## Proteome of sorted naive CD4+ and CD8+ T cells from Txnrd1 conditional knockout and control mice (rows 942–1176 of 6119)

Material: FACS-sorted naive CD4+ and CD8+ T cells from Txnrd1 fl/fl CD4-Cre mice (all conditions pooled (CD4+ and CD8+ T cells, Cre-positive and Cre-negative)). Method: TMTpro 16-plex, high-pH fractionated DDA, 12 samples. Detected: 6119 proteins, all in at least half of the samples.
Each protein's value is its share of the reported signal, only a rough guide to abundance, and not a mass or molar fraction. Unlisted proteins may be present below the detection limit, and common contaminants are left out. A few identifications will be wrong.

942. Mbd2 (Methyl-CpG-binding domain protein 2)  0.021%
943. Sympk (Symplekin)  0.021%
944. Rab18 (Ras-related protein Rab-18)  0.021%
945. Dhrs1 (Dehydrogenase/reductase SDR family member 1)  0.021%
946. Ppp1r7 (Protein phosphatase 1 regulatory subunit 7)  0.021%
947. Fabp5 (Fatty acid-binding protein 5)  0.021%
948. Ndufab1 (Acyl carrier protein, mitochondrial)  0.021%
949. Ctsd (Cathepsin D)  0.021%
950. Mta1 (Metastasis associated 1)  0.021%
951. Mtx1 (Metaxin)  0.021%
952. Nap1l4 (Nucleosome assembly protein 1-like 4)  0.021%
953. Dnajc3 (DnaJ homolog subfamily C member 3)  0.021%
954. Krr1 (KRR1 small subunit processome component homolog)  0.021%
955. Anxa11 (Annexin A11)  0.021%
956. Tial1 (Nucleolysin TIAR)  0.021%
957. Pdcd10 (Programmed cell death protein 10)  0.021%
958. FAM120A (Constitutive coactivator of PPAR-gamma-like protein 1)  0.021%
959. Idh1 (Isocitrate dehydrogenase [NADP] cytoplasmic)  0.021%
960. Ndufa9 (NADH dehydrogenase [ubiquinone] 1 alpha subcomplex subunit 9, mitochondrial)  0.021%
961. Sfxn1 (Sideroflexin-1)  0.021%
962. Gls (Glutaminase kidney isoform, mitochondrial)  0.021%
963. Hspa4l (Heat shock 70 kDa protein 4L)  0.021%
964. Srp68 (Signal recognition particle subunit SRP68)  0.021%
965. Rpl13a (Large ribosomal subunit protein uL13)  0.021%
966. Atp6v1a (V-type proton ATPase catalytic subunit A)  0.021%
967. Ctsw (Cathepsin W)  0.021%
968. Rbbp4 (Histone-binding protein RBBP4)  0.021%
969. Timm44 (Mitochondrial import inner membrane translocase subunit TIM44)  0.021%
970. Usp3 (Ubiquitin carboxyl-terminal hydrolase 3)  0.021%
971. Hsd17b4 (Peroxisomal multifunctional enzyme type 2)  0.021%
972. Irf3 (Interferon regulatory factor 3)  0.021%
973. Xrcc5 (X-ray repair cross-complementing protein 5)  0.021%
974. Srsf4 (Serine/arginine-rich splicing factor 4)  0.021%
975. Itpr3 (Inositol 1,4,5-trisphosphate-gated calcium channel ITPR3)  0.021%
976. Hars1 (Histidine--tRNA ligase, cytoplasmic)  0.021%
977. Znf512 (Zinc finger protein 512)  0.021%
978. Rest (RE1-silencing transcription factor)  0.021%
979. Rbbp6 (E3 ubiquitin-protein ligase RBBP6)  0.021%
980. Prkacb (cAMP-dependent protein kinase catalytic subunit beta)  0.021%
981. Grk2 (Beta-adrenergic receptor kinase 1)  0.021%
982. Eif3m (Eukaryotic translation initiation factor 3 subunit M)  0.021%
983. Ipo7 (Importin-7)  0.02%
984. Dazap1 (DAZ-associated protein 1)  0.02%
985. Nup160 (Nuclear pore complex protein Nup160)  0.02%
986. Abcb7 (Iron-sulfur clusters transporter ABCB7, mitochondrial)  0.02%
987. Cbfb (Core-binding factor subunit beta)  0.02%
988. Bms1 (BMS1 homolog, ribosome assembly protein (Yeast))  0.02%
989. Nars1 (Asparagine--tRNA ligase, cytoplasmic)  0.02%
990. Sub1 (Activated RNA polymerase II transcriptional coactivator p15)  0.02%
991. Raver1 (Ribonucleoprotein PTB-binding 1)  0.02%
992. Afg2a (ATPase family gene 2 protein homolog A)  0.02%
993. Nucb1 (Nucleobindin-1)  0.02%
994. Cherp (Calcium homeostasis endoplasmic reticulum protein)  0.02%
995. Nxf1 (Nuclear RNA export factor 1)  0.02%
996. Grpel1 (GrpE protein homolog 1, mitochondrial)  0.02%
997. Arhgap4 (Rho GTPase activating protein 4)  0.02%
998. Eif3g (Eukaryotic translation initiation factor 3 subunit G)  0.02%
999. Nmt1 (Glycylpeptide N-tetradecanoyltransferase 1)  0.02%
1000. Xpo7 (Exportin-7)  0.02%
1001. Smarce1 (SWI/SNF-related matrix-associated actin-dependent regulator of chromatin subfamily E member 1)  0.02%
1002. Lrrc59 (Leucine-rich repeat-containing protein 59)  0.02%
1003. Ints1 (Integrator complex subunit 1)  0.02%
1004. Hnrnpdl (Heterogeneous nuclear ribonucleoprotein D-like)  0.02%
1005. Gna13 (Guanine nucleotide-binding protein subunit alpha-13)  0.02%
1006. Eif5 (Eukaryotic translation initiation factor 5)  0.02%
1007. Lnpep (Leucyl-cystinyl aminopeptidase)  0.02%
1008. Stag1 (Cohesin subunit SA-1)  0.02%
1009. Rad23b (UV excision repair protein RAD23 homolog B)  0.02%
1010. Usp9x (Ubiquitin carboxyl-terminal hydrolase 9X)  0.02%
1011. Ppp5c (Serine/threonine-protein phosphatase 5)  0.02%
1012. Ptpn2 (Tyrosine-protein phosphatase non-receptor type 2)  0.02%
1013. Epb41l2 (Band 4.1-like protein 2)  0.02%
1014. Cyrib (CYFIP-related Rac1 interactor B)  0.02%
1015. Por (NADPH--cytochrome P450 reductase)  0.02%
1016. Rrm2 (Ribonucleoside-diphosphate reductase subunit M2)  0.02%
1017. Cbl (E3 ubiquitin-protein ligase CBL)  0.02%
1018. Thoc1 (THO complex subunit 1)  0.02%
1019. Psmb8 (Proteasome subunit beta type-8)  0.02%
1020. Ctbp1 (C-terminal-binding protein 1)  0.02%
1021. Aco1 (Cytoplasmic aconitate hydratase)  0.02%
1022. Clint1 (Clathrin interactor 1)  0.02%
1023. Iws1 (Protein IWS1 homolog)  0.02%
1024. RTRAF (RNA transcription, translation and transport factor protein)  0.02%
1025. Sec61a1 (Protein transport protein Sec61 subunit alpha isoform 1)  0.02%
1026. Ubr5 (E3 ubiquitin-protein ligase UBR5)  0.02%
1027. Acot9/Acot10 (Acyl-coenzyme A thioesterase 9, mitochondrial)  0.02%
1028. Hnrnpr (Heterogeneous nuclear ribonucleoprotein Q)  0.02%
1029. Ube2d2/Ube2d3 (Ubiquitin-conjugating enzyme E2 D2)  0.02%
1030. Pmpca (Mitochondrial-processing peptidase subunit alpha)  0.02%
1031. Vwa5a (von Willebrand factor A domain-containing protein 5A)  0.02%
1032. Psmb1 (Proteasome subunit beta type-1)  0.02%
1033. G3bp1 (Ras GTPase-activating protein-binding protein 1)  0.02%
1034. Ash2l (Set1/Ash2 histone methyltransferase complex subunit ASH2)  0.02%
1035. Chmp4b (Charged multivesicular body protein 4b)  0.019%
1036. Zc3hav1 (Zinc finger CCCH-type antiviral protein 1)  0.019%
1037. Nasp (Nuclear autoantigenic sperm protein)  0.019%
1038. Blmh (Bleomycin hydrolase)  0.019%
1039. Gatad2b (Transcriptional repressor p66-beta)  0.019%
1040. Septin11 (Septin-11)  0.019%
1041. Hmga1 (High mobility group protein HMG-I/HMG-Y)  0.019%
1042. Stim1 (Stromal interaction molecule 1)  0.019%
1043. Mri1 (Methylthioribose-1-phosphate isomerase)  0.019%
1044. Dnajc9 (DnaJ homolog subfamily C member 9)  0.019%
1045. Rprd2 (Regulation of nuclear pre-mRNA domain-containing protein 2)  0.019%
1046. Def6 (Differentially expressed in FDCP 6)  0.019%
1047. Vps35 (Vacuolar protein sorting-associated protein 35)  0.019%
1048. Dcun1d1 (DCN1-like protein 1)  0.019%
1049. Banf1 (Barrier-to-autointegration factor)  0.019%
1050. Sec13 (Protein SEC13 homolog)  0.019%
1051. Copg1 (Coatomer subunit gamma-1)  0.019%
1052. Nudt21 (Cleavage and polyadenylation specificity factor subunit 5)  0.019%
1053. Glrx3 (Glutaredoxin-3)  0.019%
1054. Csrp1 (Cysteine and glycine-rich protein 1)  0.019%
1055. Sec23ip (SEC23-interacting protein)  0.019%
1056. Purb (Transcriptional regulator protein Pur-beta)  0.019%
1057. Nfs1 (Cysteine desulfurase)  0.019%
1058. Efhd2 (EF-hand domain-containing protein D2)  0.019%
1059. Abcf1 (ATP-binding cassette sub-family F member 1)  0.019%
1060. Fxr1 (RNA-binding protein FXR1)  0.019%
1061. Gsr (Glutathione reductase, mitochondrial)  0.019%
1062. Gatd3 (Glutamine amidotransferase-like class 1 domain-containing protein 3, mitochondrial)  0.019%
1063. Cybc1 (Cytochrome b-245 chaperone 1)  0.019%
1064. Gtf2f2 (General transcription factor IIF subunit 2)  0.019%
1065. Arhgef2 (Rho guanine nucleotide exchange factor 2)  0.019%
1066. Nup85 (Nuclear pore complex protein Nup85)  0.019%
1067. Ndufs2 (NADH dehydrogenase [ubiquinone] iron-sulfur protein 2, mitochondrial)  0.019%
1068. Ik (Protein Red)  0.019%
1069. Rad21 (Double-strand-break repair protein rad21 homolog)  0.019%
1070. Aimp1 (Aminoacyl tRNA synthase complex-interacting multifunctional protein 1)  0.019%
1071. Plpbp (Pyridoxal phosphate homeostasis protein)  0.019%
1072. Itsn2 (Intersectin-2)  0.019%
1073. Tapbp (Tapasin)  0.019%
1074. Them6 (Protein THEM6)  0.019%
1075. Dido1 (Death-inducer obliterator 1)  0.019%
1076. Ctps2 (CTP synthase 2)  0.019%
1077. Zc3h18 (Zinc finger CCCH domain-containing protein 18)  0.019%
1078. Ankrd44 (Serine/threonine-protein phosphatase 6 regulatory ankyrin repeat subunit B)  0.019%
1079. Rae1 (mRNA export factor)  0.019%
1080. Cdv3 (Protein CDV3)  0.019%
1081. Plaa (Phospholipase A-2-activating protein)  0.019%
1082. Uso1 (General vesicular transport factor p115)  0.018%
1083. Myef2 (Myelin expression factor 2)  0.018%
1084. Dntt (DNA nucleotidylexotransferase)  0.018%
1085. Gvin1 (Interferon-induced very large GTPase 1)  0.018%
1086. Nrdc (Nardilysin)  0.018%
1087. Ppp1r12a (Protein phosphatase 1 regulatory subunit 12A)  0.018%
1088. Rps27 (Small ribosomal subunit protein eS27)  0.018%
1089. Rfc1 (Replication factor C subunit 1)  0.018%
1090. Rps15a (Small ribosomal subunit protein uS8)  0.018%
1091. Psmb10 (Proteasome subunit beta type-10)  0.018%
1092. Evl (Ena/VASP-like protein)  0.018%
1093. Utp4 (U3 small nucleolar RNA-associated protein 4 homolog)  0.018%
1094. Stt3b (Dolichyl-diphosphooligosaccharide--protein glycosyltransferase subunit STT3B)  0.018%
1095. Mat2a (S-adenosylmethionine synthase isoform type-2)  0.018%
1096. Anxa7 (Annexin A7)  0.018%
1097. Hdlbp (Vigilin)  0.018%
1098. Prp4k (Serine/threonine-protein kinase PRP4 homolog)  0.018%
1099. Pmm2 (Phosphomannomutase 2)  0.018%
1100. Igtp (Immunity-related GTPase family M protein 3)  0.018%
1101. Fdxr (NADPH:adrenodoxin oxidoreductase, mitochondrial)  0.018%
1102. Txnrd1 (Thioredoxin reductase 1, cytoplasmic)  0.018%
1103. Tle3 (Transducin-like enhancer protein 3)  0.018%
1104. Smap (Small acidic protein)  0.018%
1105. Bcl11b (B-cell lymphoma/leukemia 11B)  0.018%
1106. Tmem43 (Transmembrane protein 43)  0.018%
1107. Pdk3 ([Pyruvate dehydrogenase (acetyl-transferring)] kinase isozyme 3, mitochondrial)  0.018%
1108. Larp7 (La-related protein 7)  0.018%
1109. Wdr36 (WD repeat domain 36)  0.018%
1110. Marcks (Myristoylated alanine-rich C-kinase substrate)  0.018%
1111. Pdcd4 (Programmed cell death protein 4)  0.018%
1112. Aldh4a1 (Delta-1-pyrroline-5-carboxylate dehydrogenase, mitochondrial)  0.018%
1113. Cdk6 (Cyclin-dependent kinase 6)  0.018%
1114. Htatsf1 (17S U2 SnRNP complex component HTATSF1)  0.018%
1115. Prmt5 (Protein arginine N-methyltransferase 5)  0.018%
1116. Prdx5 (Peroxiredoxin-5, mitochondrial)  0.018%
1117. Srrm1 (Serine/arginine repetitive matrix protein 1)  0.018%
1118. Rbm22 (Pre-mRNA-splicing factor RBM22)  0.018%
1119. Idi1 (Isopentenyl-diphosphate Delta-isomerase 1)  0.018%
1120. Rplp2 (Large ribosomal subunit protein P2)  0.018%
1121. Cd4 (T-cell surface glycoprotein CD4)  0.018%
1122. Cdk11b (Cyclin-dependent kinase 11B)  0.018%
1123. Sumo2 (Small ubiquitin-related modifier 2)  0.018%
1124. Rad50 (DNA repair protein RAD50)  0.018%
1125. Dtymk (Thymidylate kinase)  0.018%
1126. Ppa2 (Inorganic pyrophosphatase 2, mitochondrial)  0.018%
1127. Gmfg (Glia maturation factor gamma)  0.018%
1128. Brd4 (Bromodomain-containing protein 4)  0.018%
1129. Krt19 (Keratin, type I cytoskeletal 19)  0.018%
1130. Cast (Calpastatin)  0.018%
1131. Ddx27 (Probable ATP-dependent RNA helicase DDX27)  0.018%
1132. Rps15 (Small ribosomal subunit protein uS19)  0.018%
1133. Dhx8 (ATP-dependent RNA helicase DHX8)  0.018%
1134. Srsf6 (Serine/arginine-rich splicing factor 6)  0.017%
1135. Wdr75 (WD repeat-containing protein 75)  0.017%
1136. Wiz (Widely-interspaced zinc finger motifs)  0.017%
1137. Psmd8 (26S proteasome non-ATPase regulatory subunit 8)  0.017%
1138. Ankhd1 (Ankyrin repeat and KH domain containing 1)  0.017%
1139. Kpna3 (Importin subunit alpha-4)  0.017%
1140. Mtap (S-methyl-5'-thioadenosine phosphorylase)  0.017%
1141. Iars2 (Isoleucine--tRNA ligase, mitochondrial)  0.017%
1142. Hmgcl (Hydroxymethylglutaryl-CoA lyase, mitochondrial)  0.017%
1143. Naxd (ATP-dependent (S)-NAD(P)H-hydrate dehydratase)  0.017%
1144. Tp53bp1 (TP53-binding protein 1)  0.017%
1145. Acaca (Acetyl-CoA carboxylase 1)  0.017%
1146. Sec23b (Protein transport protein Sec23B)  0.017%
1147. Ptk2b (Protein-tyrosine kinase 2-beta)  0.017%
1148. Ncbp1 (Nuclear cap-binding protein subunit 1)  0.017%
1149. D8Ertd738e (Leydig cell tumor 10 kDa protein homolog)  0.017%
1150. Pdia6 (Protein disulfide-isomerase A6)  0.017%
1151. Zyx (Zyxin)  0.017%
1152. Zc3h11a (Zinc finger CCCH domain-containing protein 11A)  0.017%
1153. Atp5mf (ATP synthase F(0) complex subunit f, mitochondrial)  0.017%
1154. Prpsap2 (Phosphoribosyl pyrophosphate synthase-associated protein 2)  0.017%
1155. Atp13a1 (Endoplasmic reticulum transmembrane helix translocase)  0.017%
1156. Lcp2 (Lymphocyte cytosolic protein 2)  0.017%
1157. Bptf (Bromodomain PHD finger transcription factor)  0.017%
1158. Kcnab2 (Voltage-gated potassium channel subunit beta-2)  0.017%
1159. Cpsf1 (Cleavage and polyadenylation specificity factor subunit 1)  0.017%
1160. Cstf1 (Cleavage stimulation factor subunit 1)  0.017%
1161. Osbpl8 (Oxysterol-binding protein-related protein 8)  0.017%
1162. Tfip11 (Tuftelin-interacting protein 11)  0.017%
1163. Lrrfip1 (Leucine-rich repeat flightless-interacting protein 1)  0.017%
1164. Pum3 (Pumilio homolog 3)  0.017%
1165. Rpl29 (Large ribosomal subunit protein eL29)  0.017%
1166. Gpd1l (Glycerol-3-phosphate dehydrogenase 1-like protein)  0.017%
1167. Limd2 (LIM domain-containing protein 2)  0.017%
1168. Nup88 (Nuclear pore complex protein Nup88)  0.017%
1169. Trmt2a (tRNA (uracil-5-)-methyltransferase homolog A)  0.017%
1170. Ppwd1 (Peptidylprolyl isomerase domain and WD repeat-containing protein 1)  0.017%
1171. Pcmt1 (Protein-L-isoaspartate(D-aspartate) O-methyltransferase)  0.017%
1172. Hat1 (Histone acetyltransferase type B catalytic subunit)  0.017%
1173. Sfxn3 (Sideroflexin-3)  0.017%
1174. Igf2r (Cation-independent mannose-6-phosphate receptor)  0.017%
1175. Coro1b (Coronin-1B)  0.017%
1176. S100a10 (Protein S100-A10)  0.017%